A0A287HQI0, TOG domain-containing protein, Hordeum vulgare

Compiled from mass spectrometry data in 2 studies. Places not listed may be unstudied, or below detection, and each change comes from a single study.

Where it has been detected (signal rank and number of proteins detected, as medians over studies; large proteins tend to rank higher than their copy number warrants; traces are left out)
  root  rank 570 of 1900 (1 study)
  shoot  rank 630 of 1800 (1 study)
  root tip  rank 1000 of 3900 (1 study)

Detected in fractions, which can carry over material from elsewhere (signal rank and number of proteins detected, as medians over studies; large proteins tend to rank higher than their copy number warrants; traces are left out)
  root tip, chromosomes  rank 770 of 3400 (1 study)
  root tip, chromosome-depleted fraction  rank 920 of 4200 (1 study)